Homo sapiens PLEKHG5, Pleckstrin homology domain-containing family G member 5

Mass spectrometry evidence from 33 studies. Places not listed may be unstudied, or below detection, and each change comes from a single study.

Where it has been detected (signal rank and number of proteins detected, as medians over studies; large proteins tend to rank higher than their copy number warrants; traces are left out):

  DKFZ-BT66 cells | rank 440 of 5700 (1 study)
  NT2-D1 cells | rank 1300 of 5000 (1 study)
  temporal lobe | rank 2200 of 3800 (1 study)
  DKFZ-BT40 cells | rank 3000 of 5600 (1 study)
  umbilical vein endothelial cells | rank 3600 of 6500 (1 study)
  NCI-H660 cells | rank 4600 of 9500 (1 study)
  PC-3 cells | rank 4900 of 9000 (1 study)
  prefrontal cortex | rank 4800 of 8500 (1 study)
  TT cells | rank 4900 of 8100 (1 study)
  lung endothelial cells | rank 5200 of 8500 (1 study)
  urothelial cells | rank 4900 of 7500 (1 study)
  urothelial cells (Homo sapiens with BK polyomavirus) | rank 4900 of 7500 (1 study)
  kidney endothelial cells | rank 5700 of 8500 (1 study)
  aortic endothelial cells | rank 5900 of 8600 (1 study)
  SH-SY5Y cells | rank 5900 of 8700 (1 study)
  MDA-MB-231 cells | rank 6400 of 9400 (1 study)
  iPSC-derived macrophages | rank 6300 of 9100 (1 study)
  Merkel cell carcinoma xenograft tumor (Homo sapiens with Mus musculus) | rank 7400 of 11000 (1 study)

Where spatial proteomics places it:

  cytosol | NCI-H1975 cells

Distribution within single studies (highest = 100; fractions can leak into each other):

  HCC1187 cells 100, HCC1937 cells 60, HCC1569 cells 47, SK-BR-3 cells 43, down to HCC70 cells 26
  PANC-1 cells 100, SW1990 cells 2

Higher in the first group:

  H9 human embryonic stem cells differentiating into induced neurons by NGN2 induction | day 1 vs day 0 of neuronal differentiation | 2.3× (n=2)
  H9 human embryonic stem cells differentiating into induced neurons by NGN2 induction | day 2 vs day 0 of neuronal differentiation | 2.4× (n=2)
  human induced pluripotent stem cells differentiated into keratinocytes in culture | day 17 of differentiation vs day 0 | 1.6× (n=5)
  human induced pluripotent stem cells differentiated into keratinocytes in culture | passage 0 vs day 17 of differentiation | 1.8× (n=5)
  human Ff-I01 iPSCs differentiated into hepatocyte-like cells in 2D culture | day 11 of differentiation vs day 0 iPSCs | 2.9× (n=3)
  human Ff-I01 iPSCs differentiated into hepatocyte-like cells in 2D culture | day 13 of differentiation vs day 0 iPSCs | 3.8× (n=3)
  human K029A melanoma cells | pitavastatin (24 h) vs DMSO, in BRAF-inhibitor resistant cells | 1.5× (n=3)
  human K029A melanoma cells | chronic BRAF-inhibitor resistant vs parental, both DMSO-treated | 5.9× (n=3)
  chronically BRAF-inhibitor adapted human K029A melanoma cells | pitavastatin (24 h) vs DMSO, in LacZ-expressing cells | 1.4× (n=3)
  early-stage non-small cell lung cancer tumours | large cell neuroendocrine carcinoma vs adenocarcinoma | 1.5× (n=10)
  human PC3 prostate cancer cells vs human RWPE-1 benign prostate epithelial cells | PC3 prostate cancer cells vs benign RWPE-1 cells, both in MEM | quantified only in PC3 (n=3)
  human umbilical vein endothelial cells (HUVEC) cultured under flow or static conditions | laminar shear stress vs static | 2.2× (n=4)
  human umbilical vein endothelial cells (HUVEC) cultured under flow or static conditions | laminar vs oscillatory shear stress | 2.3× (n=4)

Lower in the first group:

  proliferative early-passage human IMR90 lung fibroblasts | DMAG-17 (3 days) vs untreated | 2.3× (n=3)
  H9 human embryonic stem cells differentiating into induced neurons by NGN2 induction | day 12 vs day 0 of neuronal differentiation | 1.4× (n=2)
  human induced pluripotent stem cells 201B7 vs human dermal fibroblasts HDF1388 in culture | iPSC 201B7 vs parental dermal fibroblasts | 11× (n=3)
  human K029A melanoma cells | pitavastatin plus GGPP vs pitavastatin alone, in BRAF-inhibitor resistant cells | 1.5× (n=3)
  human PaTu-8902 pancreatic cancer cells | 500 nM brequinar (7 days) vs DMSO | 1.3× (n=3)
  human PaTu-8902 pancreatic cancer cells | 5 uM brequinar (7 days) vs DMSO | 1.5× (n=3)

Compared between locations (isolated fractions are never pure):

  Homo sapiens | primary adipocytes vs stromal vascular fraction | 2.3× higher (n=7)

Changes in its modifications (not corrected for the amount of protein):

  S193 phosphorylation (O94827): human cardiac myocytes (HCM) in culture | 10% serum (10 min) vs untreated | 3× lower (n=4)
  S193 phosphorylation (O94827): human pancreatic ductal adenocarcinoma cells | copanlisib plus subasumstat (24 h) vs vehicle control (24 h) | 2× higher (n=3)
  S193 phosphorylation (O94827): human retinal pigment epithelial cells | USP7 inhibitor (2 h) vs untreated | 1.5× higher (n=3)
  S193 phosphorylation (O94827): human RPE1 epithelial cells | DYRK1B-SFB overexpression (doxycycline, 36 h) vs DYRK1B control line | 1.4× higher (n=2)
  S846 and/or S851 and/or S855 phosphorylation (O94827): human HaCaT cells | 10% serum (10 min) vs untreated | 5× lower (n=4)
  S846 and/or S851 and/or S855 phosphorylation (O94827): human ML-1 cells | 10% serum (10 min) vs untreated | 3× lower (n=4)
  S851 and/or S855 phosphorylation (O94827): human OVCAR5 ovarian cancer cells | cisplatin for 24 h vs untreated, V5 control cells | 1.6× higher (n=4)
  S851 and/or S855 phosphorylation (O94827): human OVCAR5 ovarian cancer cells | cisplatin for 24 h vs untreated, V5-CT45 cells | 1.8× higher (n=4)
  S903 phosphorylation (O94827): human cardiac myocytes (HCM) in culture | 10% serum (10 min) vs untreated | 2× lower (n=4)
  S903 phosphorylation (O94827): human pancreatic ductal adenocarcinoma cells | copanlisib (24 h) vs vehicle control (24 h) | 2.2× higher (n=3)
  S903 phosphorylation (O94827): human pancreatic ductal adenocarcinoma cells | copanlisib plus subasumstat (24 h) vs vehicle control (24 h) | 2.6× higher (n=3)
  S903 phosphorylation (O94827): human SW837 colorectal cancer cells | MRTX1257 (24 h) vs DMSO | 1.6× higher (n=4)
  S937 phosphorylation (O94827): human HaCaT cells | 10% serum (10 min) vs untreated | 5.3× lower (n=4)
  T177 phosphorylation (O94827): human cardiac myocytes (HCM) in culture | 10% serum (10 min) vs untreated | 1.8× lower (n=4)
  T862 phosphorylation (O94827): human MCF7 breast cancer cells | long-term estrogen-deprived (LTED) vs parental, both serum-starved and unstimulated | 6.1× lower (n=3)